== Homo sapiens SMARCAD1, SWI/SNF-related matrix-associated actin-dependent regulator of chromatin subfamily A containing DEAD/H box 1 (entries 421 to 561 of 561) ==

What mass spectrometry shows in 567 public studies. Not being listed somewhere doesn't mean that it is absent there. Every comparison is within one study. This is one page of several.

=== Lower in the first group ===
  day 21 of neuronal differentiation vs undifferentiated iPSCs — human KOLF2.1J iPSCs differentiated into neurons in culture — 1.7× (n=5)
  day 28 of neuronal differentiation vs undifferentiated iPSCs — human KOLF2.1J iPSCs differentiated into neurons in culture — 1.9× (n=5)
  day 5 vs day 0 of doxycycline-induced NGN3 differentiation — human NGN3-inducible iPSC-derived neurons (NGN3m line) differentiated in culture — 2.4× (n=3)
  day 5 vs day 3 of doxycycline-induced NGN3 differentiation — human NGN3-inducible iPSC-derived neurons (NGN3m line) differentiated in culture — 2.1× (n=3)
  day 9 of differentiation vs day 0 iPSCs — human Ff-I01 iPSCs differentiated into hepatocyte-like cells in 2D culture — 1.3× (n=3)
  day 11 of differentiation vs day 0 iPSCs — human Ff-I01 iPSCs differentiated into hepatocyte-like cells in 2D culture — 2× (n=3)
  day 13 of differentiation vs day 0 iPSCs — human Ff-I01 iPSCs differentiated into hepatocyte-like cells in 2D culture — 3.3× (n=3)
  day 17 of differentiation vs day 0 iPSCs — human Ff-I01 iPSCs differentiated into hepatocyte-like cells in 2D culture — 5.7× (n=2)
  day 21 of differentiation vs day 0 iPSCs — human Ff-I01 iPSCs differentiated into hepatocyte-like cells in 2D culture — 5× (n=3)
  apical-out suspension culture vs Matrigel culture, both in differentiation medium for 6 days — human jejunal enteroids derived from adult stem cells — quantified only in Matrigel enteroids (n=4)
  PMA vs untreated, in SNORD127-inactivated cells — human K562 cells with SNORD127 gene inactivated — 1.6× (n=3)
  PMA vs untreated, in SNORD98-inactivated cells — human K562 cells with SNORD98 gene inactivated — 2× (n=4)
  PMA vs untreated, in SNORD91A-inactivated cells — human K562 cells with SNORD91A gene inactivated — 2× (n=4)
  heat shock (0 h recovery) vs mock shock — NP-40-soluble proteins of human K562 cells — 1.5× (n=3)
  heat shock (1 h recovery) vs mock shock — NP-40-soluble proteins of human K562 cells — 1.6× (n=3)
  heat shock (2 h recovery) vs mock shock — NP-40-soluble proteins of human K562 cells — 1.5× (n=3)
  heat shock (3 h recovery) vs mock shock — NP-40-soluble proteins of human K562 cells — 1.5× (n=3)
  palbociclib (7 days) vs DMSO, in serum-containing medium — human MDA-MB-231 breast cancer cells — 1.9× (n=2)
  palbociclib (7 days) vs DMSO, serum-free medium for the last 24 h — human MDA-MB-231 breast cancer cells — 1.8× (n=3)
  radioresistant vs parental (radiosensitive) — human MDA-MB-231 triple-negative breast cancer cells — 2.5× (n=3)
  crenolanib plus HPI-1 combination vs DMSO control — human MOLM-14 acute myeloid leukemia cells — 1.3× (n=3)
  ALKAL2 with lorlatinib vs ALKAL2 alone, 24 h — human NB1 neuroblastoma cells — 1.3× (n=2)
  day 21 neural stem cells vs day 0 iPSCs — 3D neural stem cell spheroids derived from human SBAD2 iPSCs by neural induction vs human SBAD2 induced pluripotent stem cells — 1.6× (n=5)
  day 120 vs day 40 in hSYN1::dTomato+ neurons — hSYN1::dTomato-positive cells FACS-sorted from telencephalic organoids grown from human H9 dual reporter stem cells — 1.4× (n=3)
  day 59 duct-like organoids vs day 13 pancreatic progenitors — pancreatic cells differentiated in vitro from human embryonic stem cell line HUES8 — 1.4× (n=3)
  5 uM brequinar (24 h) vs DMSO — human PaTu-8988T pancreatic cancer cells — 1.4× (n=3)
  compound T (48 h) vs DMSO — human PC3 cells — 1.6× (n=3)
  day 3 vs day 0 of neuronal induction, 2D culture — human ReNcell neural stem cells differentiated into neurons — 1.5× (n=2)
  day 8 vs day 0 of neuronal induction, 2D culture — human ReNcell neural stem cells differentiated into neurons — 1.8× (n=2)
  day 18 vs day 0 of neuronal induction, 2D culture — human ReNcell neural stem cells differentiated into neurons — 1.7× (n=2)
  palbociclib 6 days vs 2 days — human RPE1 cells arrested in G1 with palbociclib — 1.7× (n=3)
  palbociclib alone (enlarged) vs palbociclib plus Torin1 for 6 days — human RPE1 cells arrested in G1 with palbociclib — 1.6× (n=3)
  enlarged cells vs contact-inhibited cells, both in palbociclib for 6 days — human RPE1 cells arrested in G1 with palbociclib — 1.5× (n=3)
  FT671 vs DMSO, undifferentiated — human SH-SY5Y neuroblastoma cells — 1.8× (n=3)
  retinoic acid in 10% FBS for 6 days vs undifferentiated — human SH-SY5Y neuroblastoma cells — 2.1× (n=3)
  retinoic acid then retinoic acid plus TPA in 10% FBS for 6 days vs undifferentiated — human SH-SY5Y neuroblastoma cells — 2.3× (n=3)
  retinoic acid then retinoic acid plus TPA in 3% FBS for 6 days vs undifferentiated — human SH-SY5Y neuroblastoma cells — 1.5× (n=3)
  differentiation for 10 days vs undifferentiated, wild type — human SH-SY5Y neuroblastoma cells — 1.9× (n=3)
  MZ1-resistant vs parental — human SUM159 breast cancer cells — quantified only in parental (n=4)
  PMA-differentiated M0 macrophages vs undifferentiated THP-1 monocytes — PMA-differentiated human THP-1 macrophages vs human THP-1 cells — 1.5× (n=3)
  2% DMSO vs N2B27 medium without DMSO — human naive pluripotent stem cells differentiated in 2D culture toward trophectoderm — 1.7×
  TA shRNA knockdown vs no knockdown, both with doxycycline for 9 days — human WaGa Merkel cell carcinoma cells — 2.1× (n=3)
  TA shRNA knockdown vs wild type (10 days) — human WaGa Merkel cell carcinoma cells — 2× (n=3)
  etoposide-resistant WERI-ETOR vs parental WERI-RB1 — human WERI-RB1 retinoblastoma cells — 1.7× (n=5)
  aging vs control — human WI-38 fibroblast cells — 2.2×

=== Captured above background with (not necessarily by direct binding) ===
  KRAS G12V PhastID pull-down vs no-bait control — PhastID proximity-labeling streptavidin pull-downs from human A549 cells — 7.7× (n=3)
  His-VAPA pull-down vs His-GFP alone — His-tag pull-downs from cultured human cells — 60× (n=4)
  IQGAP3 promoter region 1 DNA pull-down vs control pull-down — biotinylated DNA pull-downs from nuclear extracts of human glioblastoma stem cells — 12× (n=2)
  IQGAP3 promoter region 2 DNA pull-down vs control pull-down — biotinylated DNA pull-downs from nuclear extracts of human glioblastoma stem cells — 14× (n=2)
  anti-FLAG (FLAG-TCF7L1) pull-down vs IgG control — chromatin immunoprecipitates from doxycycline-induced human H9-TCF7L1 embryonic stem cells — 19× (n=3)
  SRBD1-HA pull-down vs parental cells without HA tag — anti-HA pull-downs from formaldehyde-crosslinked human HAP1 cells — 2.2× (n=4)
  EdU-biotin nascent DNA pull-down vs no biotin-azide control — nascent DNA iPOND pull-downs from human HCT116 cells — quantified only in untreated (n=3)
  ZCCHC4-GFP pull-down vs GFP alone — anti-GFP pull-downs from human HEK293 cells expressing ZCCHC4-GFP vs anti-GFP pull-downs from human HEK293 cells expressing GFP — quantified only in ZCCHC4-GFP (n=6)
  ZBTB11-GFP pull-down vs GFP alone — anti-GFP chromatin pull-downs from human HEK293T cells with doxycycline-induced GFP-tagged protein — quantified only in ZBTB11-GFP (n=2)
  ZBTB7A-GFP pull-down vs GFP alone — anti-GFP chromatin pull-downs from human HEK293T cells with doxycycline-induced GFP-tagged protein — quantified only in ZBTB7A-GFP (n=2)
  EV RNA-tagged pull-down vs control, 1 h co-incubation — RNA-binding protein pull-downs from human Jurkat T cells co-incubated with EVs from RBE cells — 4.4× (n=3)
  EV RNA-tagged pull-down vs control, 3 h co-incubation — RNA-binding protein pull-downs from human Jurkat T cells co-incubated with EVs from RBE cells — 3.7× (n=3)
  EV RNA-tagged pull-down vs control, 5 h co-incubation — RNA-binding protein pull-downs from human Jurkat T cells co-incubated with EVs from RBE cells — 4.9× (n=3)
  MSH2 bait pull-down vs no-bait control, both etoposide-treated — anti-FLAG pull-downs from human MDA-MB-231 cells — 220× (n=3)
  miniTurbo-mCherry-p62 proximity labelling vs mCherry-p62 without miniTurbo — streptavidin pull-downs of biotinylated proteins from human RPE1 cells stably expressing mCherry-p62 — 2.2× (n=4)
  SLAP-Flag pull-down vs control pull-down — anti-Flag pull-downs from human SW620 colorectal cancer cells — 4.2× (n=3)
  SUMO2/3 pull-down vs IgG control pull-down, vehicle-treated — RIME chromatin pull-downs from human VCaP cells — quantified only in SUMO DMSO vehicle (n=3)

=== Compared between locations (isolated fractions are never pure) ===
  embryonal carcinoma cells vs foreskin fibroblasts — Homo sapiens — quantified only in EC cells (n=3)
  fibroblasts vs embryonic stem cells — Homo sapiens — 1.9× lower (n=3)
  fibroblasts vs iPSCs — Homo sapiens — 2.7× lower (n=3)
  foreskin fibroblasts vs H9 embryonic stem cells — Homo sapiens — 1.9× lower (n=3)
  foreskin fibroblasts vs HS980 embryonic stem cells — Homo sapiens — 2× lower (n=3)
  nuclear fraction vs cytoplasmic fraction — Homo sapiens HEK293F cells — 3× higher (n=4)
  microsomes vs cell lysate — human HEK293T cells expressing cleavable epitope-tagged REEP5 — 1.7× lower (n=3)
  microsomes vs cell lysate — human HEK293T cells expressing cleavable epitope-tagged SEC61b — 1.7× lower (n=3)
  HT-29 cells vs iPSCs — Homo sapiens — 1.9× lower (n=3)
  HUVECs vs iPSCs — Homo sapiens — 2.4× lower (n=3)
  hiPS cells vs HEK293 cells, both carrying inducible KRAB-dCas9 — Homo sapiens — 2.7× higher (n=3)
  KURAMOCHI vs NIHOVCAR3 cells — Homo sapiens — 5.7× lower (n=6)
  hSYN1::dTomato+ neurons vs SOX2::EGFP+ progenitors at day 40 — Homo sapiens — 1.5× higher (n=3)
  RKO cells vs iPSCs — Homo sapiens — 3.2× lower (n=3)

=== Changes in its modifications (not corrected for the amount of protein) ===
  S124 phosphorylation (Q9H4L7): USP7 inhibitor (2 h) vs untreated — human retinal pigment epithelial cells — 1.4× lower (n=3)
  S124 phosphorylation (Q9H4L7): okadaic acid vs untreated — human retinal pigment epithelial cells — 1.6× lower (n=3)
  S124 and/or S127 phosphorylation (Q9H4L7): activation for 15 min vs unstimulated — human Jurkat T cells — 3.5× higher (n=3)
  S124 and/or S127 phosphorylation (Q9H4L7): activation for 6 h vs unstimulated — human Jurkat T cells — 5× higher (n=3)
  S124 and/or S127 phosphorylation (Q9H4L7): activation for 18 h vs unstimulated — human Jurkat T cells — 3.7× higher (n=3)
  S127 phosphorylation (Q9H4L7): USP7 inhibitor (2 h) vs untreated — human retinal pigment epithelial cells — 1.5× lower (n=3)
  S127 phosphorylation (Q9H4L7): USP7 inhibitor (4 h) vs untreated — human retinal pigment epithelial cells — 1.3× lower (n=2)
  S127 phosphorylation (Q9H4L7): okadaic acid vs untreated — human retinal pigment epithelial cells — 1.8× lower (n=3)
  S127 phosphorylation (Q9H4L7): DYRK1B-SFB overexpression (doxycycline, 36 h) vs DYRK1B control line — human RPE1 epithelial cells — 1.6× higher (n=2)
  S132 phosphorylation (Q9H4L7): DYRK1B-SFB overexpression (doxycycline, 36 h) vs DYRK1B control line — human RPE1 epithelial cells — 2.1× higher (n=2)
  S132 phosphorylation (Q9H4L7): DYRK1A(WT)-SFB overexpression vs parental — human RPE-1 retinal pigment epithelial cells — 1.8× lower (n=4)
  S132 phosphorylation (Q9H4L7): kinase-dead DYRK1A(K188R)-SFB vs wild-type DYRK1A-SFB overexpression — human RPE-1 retinal pigment epithelial cells — 1.6× higher (n=4)
  S132 phosphorylation (Q9H4L7): ionizing irradiation vs untreated, urea lysis — human U2OS osteosarcoma cells — 2.3× higher (n=3)
  S146 phosphorylation (Q9H4L7): MRTX1257 (72 h) vs DMSO — human SW837 colorectal cancer cells — 1.5× lower (n=4)
  S146 phosphorylation (Q9H4L7): ionizing irradiation vs untreated, urea lysis — human U2OS osteosarcoma cells — 2.2× higher (n=3)
  S146 phosphorylation (Q9H4L7): ionizing irradiation vs untreated, RNA-Bee lysis — human U2OS osteosarcoma cells — 2.6× higher (n=3)
  S152 phosphorylation (Q9H4L7): MRTX1257 (72 h) vs DMSO — human NCI-H358 lung cancer cells — 1.6× lower (n=4)
  S152 phosphorylation (Q9H4L7): activation for 15 min vs unstimulated — human Jurkat T cells — 2× lower (n=3)
  S152 phosphorylation (Q9H4L7): okadaic acid vs untreated — human retinal pigment epithelial cells — 1.3× higher (n=3)
  S152 phosphorylation (Q9H4L7): kinase-dead DYRK1A(K188R)-SFB vs wild-type DYRK1A-SFB overexpression — human RPE-1 retinal pigment epithelial cells — 2.7× higher (n=4)
  S152 phosphorylation (Q9H4L7): 4 days vs 0 min of differentiation — human pluripotent stem cells differentiating into cerebral organoids — 1.3× higher (n=4)
  S152 phosphorylation (Q9H4L7): ionizing irradiation vs untreated, urea lysis — human U2OS osteosarcoma cells — 3.8× higher (n=3)
  S152 phosphorylation (Q9H4L7): ionizing irradiation vs untreated, RNA-Bee lysis — human U2OS osteosarcoma cells — 4.2× higher (n=3)
  S211 phosphorylation (Q9H4L7): hypoxia and glucose deprivation vs normoxia and glucose-replete — human 5637 bladder cancer cells — 2.1× lower (n=3)
  S211 phosphorylation (Q9H4L7): cisplatin for 24 h vs untreated, V5 control cells — human OVCAR5 ovarian cancer cells — quantified only in V5 cisplatin 24h (n=4)
  S211 phosphorylation (Q9H4L7): cisplatin for 24 h vs untreated, V5-CT45 cells — human OVCAR5 ovarian cancer cells — 2.9× higher (n=4)
  S212 phosphorylation (Q9H4L7): cisplatin for 24 h vs untreated, V5 control cells — human OVCAR5 ovarian cancer cells — 3.4× higher (n=4)
  S212 phosphorylation (Q9H4L7): cisplatin for 24 h vs untreated, V5-CT45 cells — human OVCAR5 ovarian cancer cells — 3.5× higher (n=4)
  S214 phosphorylation (Q9H4L7): cisplatin for 24 h vs untreated, V5-CT45 cells — human OVCAR5 ovarian cancer cells — 3.3× higher (n=4)
  S227 phosphorylation (Q9H4L7): 30 min anti-IgM stimulation vs unstimulated, both with DMSO solvent — human BL-2 Burkitt lymphoma cells — 1.8× higher (n=2)
  S34 phosphorylation (Q9H4L7): cisplatin for 24 h vs untreated, V5-CT45 cells — human OVCAR5 ovarian cancer cells — 3.9× higher (n=4)
  S39 phosphorylation (Q9H4L7): cisplatin for 24 h vs untreated, V5 control cells — human OVCAR5 ovarian cancer cells — 2.3× higher (n=4)
  S39 phosphorylation (Q9H4L7): cisplatin for 24 h vs untreated, V5-CT45 cells — human OVCAR5 ovarian cancer cells — 3.5× higher (n=4)
  S79 phosphorylation (Q9H4L7): 30 min anti-IgM stimulation vs unstimulated, both with DMSO solvent — human BL-2 Burkitt lymphoma cells — 1.5× higher (n=2)
  S79 phosphorylation (Q9H4L7): 10% serum (10 min) vs untreated — human cardiac myocytes (HCM) in culture — 2.4× higher (n=4)
  S79 phosphorylation (Q9H4L7): 10% serum (10 min) vs untreated — human DLD-1 cells — 17× higher (n=4)
  S79 phosphorylation (Q9H4L7): 10% serum (10 min) vs untreated — human HaCaT cells — 8.4× higher (n=4)
  S79 phosphorylation (Q9H4L7): Salmonella infection (30 min) vs uninfected — human HCT116 cells — 1.6× higher (n=3)
  S79 phosphorylation (Q9H4L7): glucagon vs vehicle — human hepatocellular carcinoma cells, phosphopeptide-enriched — 16× higher (n=4)
  S79 phosphorylation (Q9H4L7): 10% serum (10 min) vs untreated — human HepG2 cells — 2.7× higher (n=4)
  S79 phosphorylation (Q9H4L7): activation for 18 h vs unstimulated — human Jurkat T cells — 2.1× higher (n=3)
  S79 phosphorylation (Q9H4L7): 10% serum (10 min) vs untreated — human MIA PaCa-2 cells — 3.1× higher (n=4)
  S79 phosphorylation (Q9H4L7): 10% serum (10 min) vs untreated — human ML-1 cells — 2.2× higher (n=4)
  S79 phosphorylation (Q9H4L7): z-VAD-FMK added to carfilzomib vs carfilzomib alone — human MM.1S multiple myeloma cells — 2.1× higher (n=3)
  S79 phosphorylation (Q9H4L7): cisplatin for 24 h vs untreated, V5 control cells — human OVCAR5 ovarian cancer cells — 2.1× lower (n=4)
  S79 phosphorylation (Q9H4L7): cisplatin for 24 h vs untreated, V5-CT45 cells — human OVCAR5 ovarian cancer cells — 2.8× lower (n=4)
  S79 phosphorylation (Q9H4L7): USP7 inhibitor (2 h) vs untreated — human retinal pigment epithelial cells — 1.6× higher (n=3)
  S79 phosphorylation (Q9H4L7): USP7 inhibitor (4 h) vs untreated — human retinal pigment epithelial cells — 1.5× higher (n=2)
  S79 phosphorylation (Q9H4L7): okadaic acid vs untreated — human retinal pigment epithelial cells — 1.6× higher (n=3)
  S79 phosphorylation (Q9H4L7): DYRK1B-SFB overexpression (doxycycline, 36 h) vs DYRK1B control line — human RPE1 epithelial cells — 1.4× higher (n=2)
  S79 phosphorylation (Q9H4L7): DYRK1A(WT)-SFB overexpression vs parental — human RPE-1 retinal pigment epithelial cells — 2× lower (n=4)
  S79 phosphorylation (Q9H4L7): kinase-dead DYRK1A(K188R)-SFB vs wild-type DYRK1A-SFB overexpression — human RPE-1 retinal pigment epithelial cells — 2.2× higher (n=4)
  S79 phosphorylation (Q9H4L7): LB-100 (4 µM, 12 h) vs untreated — human SW-480 colorectal adenocarcinoma cells — 5.8× higher (n=4)
  S79 phosphorylation (Q9H4L7): ionizing irradiation vs untreated, urea lysis — human U2OS osteosarcoma cells — 7× higher (n=3)
  S79 phosphorylation (Q9H4L7): ionizing irradiation vs untreated, RNA-Bee lysis — human U2OS osteosarcoma cells — 7.7× higher (n=3)
  S96 phosphorylation (Q9H4L7): vvDD-IL2 vaccinia virus infection vs mock — human PANC-1 pancreatic carcinoma cells — 1.3× lower (n=4)
  S96 phosphorylation (Q9H4L7): DYRK1A(WT)-SFB overexpression vs parental — human RPE-1 retinal pigment epithelial cells — 1.3× higher (n=4)
  S96 phosphorylation (Q9H4L7): kinase-dead DYRK1A(K188R)-SFB vs wild-type DYRK1A-SFB overexpression — human RPE-1 retinal pigment epithelial cells — 1.5× lower (n=4)
  T54 and/or S57 phosphorylation (Q9H4L7): monkeypox virus infection (24 h) vs mock — human foreskin fibroblast HFF-1 cells — 1.8× higher (n=5)
  T54 and/or S57 phosphorylation (Q9H4L7): vvDD-IL2 vaccinia virus infection vs mock — human PANC-1 pancreatic carcinoma cells — 1.3× higher (n=4)
  T54 and/or S57 phosphorylation (Q9H4L7): DYRK1A(WT)-SFB overexpression vs parental — human RPE-1 retinal pigment epithelial cells — 2.2× higher (n=4)
  T71 phosphorylation (Q9H4L7): MRTX1257 (24 h) vs DMSO — human NCI-H358 lung cancer cells — 2.2× lower (n=4)
  T71 phosphorylation (Q9H4L7): MRTX1257 (24 h) vs DMSO — human MIA PaCa-2 pancreatic cancer cells — 1.5× lower (n=4)
  T71 phosphorylation (Q9H4L7): MRTX1257 (24 h) vs DMSO — human SW837 colorectal cancer cells — 1.3× lower (n=4)
  Y217 phosphorylation (Q9H4L7): 30 min anti-IgM stimulation vs unstimulated, both with DMSO solvent — human BL-2 Burkitt lymphoma cells — 1.8× lower (n=2)